Title: PP_1359 – Membrane protein FxsA, Pseudomonas putida

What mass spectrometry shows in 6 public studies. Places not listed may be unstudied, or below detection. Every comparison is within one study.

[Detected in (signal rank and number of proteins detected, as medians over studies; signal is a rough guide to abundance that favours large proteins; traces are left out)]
• cultured cells: rank 1400 of 2400 (4 studies, 1300 to 2000)

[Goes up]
• Pseudomonas putida KT2440 strain HGL0500 cultured in M9 glucose medium; isoprenol vs no isoprenol: 4.9× (n=3)
• Pseudomonas putida KT2440 strain HGL0640 cultured in M9 glucose medium; isoprenol vs no isoprenol: 4.8× (n=3)

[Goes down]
• cells of engineered Pseudomonas putida KT2440 strains; evolved strain LSM1 vs parental strain JE3692, both in high sugar mixture medium: quantified only in Parental sugar mix (n=4)
• Pseudomonas putida KT2440 CRISPRi strains engineered for isoprenol production; CRISPRi PP_0368+PP_0751+PP_0813 vs control strain: 1.6× (n=3)
• Pseudomonas putida KT2440 CRISPRi strains engineered for isoprenol production; CRISPRi PP_0812+PP_0813+PP_4189 vs control strain: 1.7× (n=3)
• Pseudomonas putida KT2440 CRISPRi strains engineered for isoprenol production; CRISPRi PP_0813+PP_0814+PP_0815 vs control strain: 1.7× (n=3)